## Glycine max PM34, Seed maturation protein PM34

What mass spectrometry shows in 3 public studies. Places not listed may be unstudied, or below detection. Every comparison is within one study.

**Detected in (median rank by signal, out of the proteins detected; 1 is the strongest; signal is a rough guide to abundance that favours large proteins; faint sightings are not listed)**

  seed	rank 28 of 3500 (1 study)
  alternative protein food	rank 61 of 4300 (1 study)
  root	rank 110 of 5500 (1 study)

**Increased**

  flooding (2 days) vs non-flooded, in wild type — roots including hypocotyl of 4-day-old soybean seedlings, cultivar Enrei — 1.6x (n=3)
  flooding (2 days) vs non-flooded, in mutant line — roots including hypocotyl of 4-day-old soybean seedlings, flooding-tolerant mutant line — 1.7x (n=3)